Desulfovibrio desulfuricans G11 proteome with added acetate versus autotrophic growth on hydrogen, CO2 and sulphate

The sulphate-reducing bacterium Desulfovibrio desulfuricans strain G11 was grown on hydrogen and sulphate, either with CO2 as its sole carbon source or with a small amount of acetate added as an organic carbon source. Without acetate, the cells fix CO2 via the reductive glycine pathway. This pathway builds glycine from formate, CO2 and ammonia, uses glycine reductase to turn it into acetyl-phosphate, and converts that product on to acetyl-CoA.

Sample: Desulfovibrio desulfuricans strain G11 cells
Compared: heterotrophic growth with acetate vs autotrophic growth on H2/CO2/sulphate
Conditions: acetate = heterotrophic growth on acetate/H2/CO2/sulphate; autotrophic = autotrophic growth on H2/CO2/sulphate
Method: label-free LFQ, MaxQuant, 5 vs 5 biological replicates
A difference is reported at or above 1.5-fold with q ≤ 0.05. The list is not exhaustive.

Of 187 proteins compared, 7 were higher and 20 lower in “acetate” than in “autotrophic”.

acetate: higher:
DsvG11_2644, Peptidase M16, C-terminal [4.1-fold, 4/4 agree]
DsvG11_0681, sulfate adenylyltransferase [3.6-fold, 5/5 agree]
DsvG11_0444, L29: ribosomal protein uL29 [3.5-fold, 5/5 agree]
DsvG11_0349, Hypothetical protein [3.2-fold, 5/5 agree]
DsvG11_0420, Peptidylprolyl isomerase [2.3-fold, 5/5 agree]
DsvG11_1605, Pyridine nucleotide disulphide reductase class-I signature [2-fold, 5/5 agree]
DsvG11_0614, Ribosome recycling factor [2-fold, 5/5 agree]

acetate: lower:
DsvG11_0325, glycine dehydrogenase (decarboxylating) [25-fold, 4/4 agree]
DsvG11_3068, formate-tetrahydrofolate ligase [17-fold, 5/5 agree]
DsvG11_0326, glycine dehydrogenase (decarboxylating) [13-fold, 2/2 agree]
DsvG11_2043, acetate-CoA ligase [10-fold, 5/5 agree]
DsvG11_2782, Glutamate-ammonia ligase [7.4-fold, 3/3 agree]
DsvG11_1445, beta-ketoacyl-[acyl-carrier-protein] synthase I [5.8-fold, 3/3 agree]
DsvG11_2370, ttdA_fumA_fumB: hydrolyase, tartrate alpha subunit/fumarate domain protein, Fe-S type [4.9-fold, 2/2 agree]
DsvG11_2369, ttdB_fumA_fumB: hydrolyase, tartrate beta subunit/fumarate domain protein, Fe-S type [3.6-fold, 5/5 agree]
DsvG11_0625, 3-isopropylmalate dehydrogenase [3.4-fold, 2/2 agree]
DsvG11_0569, formate dehydrogenase (cytochrome-c-553) [2.9-fold, 5/5 agree]
DsvG11_2625, histidinol dehydrogenase [2.8-fold, 3/3 agree]
DsvG11_2610, cytochrome-c3 hydrogenase/ferredoxin hydrogenase [2.6-fold, 5/5 agree]
DsvG11_1665, Ribosomal protein S7, conserved site [2.5-fold, 4/4 agree]
DsvG11_1958, hydroxylamine reductase [2.4-fold, 5/5 agree]
DsvG11_1618, PBP1_ABC_ligand_binding_like_12 [2.2-fold, 5/5 agree]
DsvG11_1836, ketol-acid reductoisomerase [2-fold, 5/5 agree]

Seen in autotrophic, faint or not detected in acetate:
DsvG11_0327, 2-oxo acid dehydrogenases acyltransferase component lipoyl binding site. [4/5 replicates]
DsvG11_1448, glycine reductase [5/5 replicates]
DsvG11_1447, Thioredoxin domain [5/5 replicates]
DsvG11_1446, Fatty acid synthesis protein [4/5 replicates]

Many of the proteins lower with acetate belong to the reductive glycine pathway: formate–tetrahydrofolate ligase, both glycine dehydrogenase subunits and glycine reductase. Acetate–CoA ligase and formate dehydrogenase are also lower. This fits acetate supplying the acetyl-CoA that would otherwise be made from CO2. Glutamine synthetase and several amino acid biosynthesis enzymes are also reduced when acetate is present.